NLRP7 (NACHT, LRR and PYD domains-containing protein 7), Homo sapiens

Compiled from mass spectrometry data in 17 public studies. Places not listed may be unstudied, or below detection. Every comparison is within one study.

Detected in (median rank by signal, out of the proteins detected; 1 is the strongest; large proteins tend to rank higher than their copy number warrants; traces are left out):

  oocytes [#6 of 1900 (1 study)]
  germinal vesicle oocytes [#31 of 6000 (1 study)]
  2-cell embryo [#33 of 6100 (1 study)]
  blastocyst [#36 of 5800 (1 study)]
  naive pluripotent stem cells [#65 of 4300 (1 study)]
  trophectoderm-like cells [#220 of 8600 (1 study)]
  embryo [#240 of 1200 (1 study)]
  ACH-3P cells [#530 of 2600 (1 study)]
  maternal-fetal contact region [#510 of 1200 (1 study)]
  trophoblast stem cells [#1300 of 4400 (1 study)]
  testis [#1100 of 2000 (1 study)]
  A431 cells [#4100 of 8000 (2 studies, 2900 to 5200)]
  MM.1S cells [#4900 of 7600 (2 studies, 4300 to 5500)]
  HCT116 cells [#5200 of 7800 (1 study)]

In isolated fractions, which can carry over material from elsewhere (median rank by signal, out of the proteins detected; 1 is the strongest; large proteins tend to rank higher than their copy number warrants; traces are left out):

  naive pluripotent stem cells, chromatin [#31 of 5600 (1 study)]

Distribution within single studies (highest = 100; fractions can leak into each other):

  A431 cells 100

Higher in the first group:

  SARS-CoV-2 infection (24 h) vs mock — human Calu-3 cells — 1.7x (n=3)

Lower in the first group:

  dBET6-resistant vs parental — human A1847 ovarian cancer cells — 5.3x (n=4)
  day 17 of differentiation vs day 0 — human induced pluripotent stem cells differentiated into keratinocytes in culture — 1.7x (n=5)
  day 7 of neuronal differentiation vs undifferentiated iPSCs — human KOLF2.1J iPSCs differentiated into neurons in culture — 2.2x (n=5)
  day 10 of neuronal differentiation vs undifferentiated iPSCs — human KOLF2.1J iPSCs differentiated into neurons in culture — 2.5x (n=5)
  day 14 of neuronal differentiation vs undifferentiated iPSCs — human KOLF2.1J iPSCs differentiated into neurons in culture — 2.8x (n=5)
  day 21 of neuronal differentiation vs undifferentiated iPSCs — human KOLF2.1J iPSCs differentiated into neurons in culture — 2.9x (n=5)
  day 28 of neuronal differentiation vs undifferentiated iPSCs — human KOLF2.1J iPSCs differentiated into neurons in culture — 2.9x (n=5)
  Sertoli cell only syndrome vs obstructive azoospermia with normal spermatogenesis — formalin-fixed paraffin-embedded testis biopsies from men with azoospermia — 1.8x (n=9)
  2% DMSO vs N2B27 medium without DMSO — human naive pluripotent stem cells differentiated in 2D culture toward trophectoderm — 2.3x